## Equus caballus GDI1 (Rab GDP dissociation inhibitor)

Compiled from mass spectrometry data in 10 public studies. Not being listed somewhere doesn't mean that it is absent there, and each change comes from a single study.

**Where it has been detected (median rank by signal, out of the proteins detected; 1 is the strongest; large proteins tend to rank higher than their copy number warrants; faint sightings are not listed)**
- myofibroblasts  #120 of 3200 (1 study)
- right ventricle  #200 of 4600 (1 study)
- right atrium  #190 of 3900 (2 studies, 160 to 220)
- left ventricle  #190 of 3600 (2 studies, 180 to 210)
- left atrium  #200 of 3100 (3 studies, 170 to 230)
- seminal plasma  #130 of 550 (1 study)
- uterine fluid  #140 of 360 (1 study)
- endometrium  #340 of 2000 (1 study)
- articular cartilage  #430 of 3000 (1 study)
- common digital extensor tendon  #650 of 3800 (1 study)
- superficial digital flexor tendon  #720 of 4600 (1 study)
- deep digital flexor tendon  #680 of 3900 (1 study)
- dental pulp  #420 of 880 (1 study)
- yolk sac fluid  #420 of 660 (1 study)

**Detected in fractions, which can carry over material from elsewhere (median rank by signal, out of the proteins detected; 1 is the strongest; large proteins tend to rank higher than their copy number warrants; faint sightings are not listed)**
- myofibroblasts, culture medium  #93 of 610 (1 study)
- co-culture, culture medium  #110 of 600 (1 study)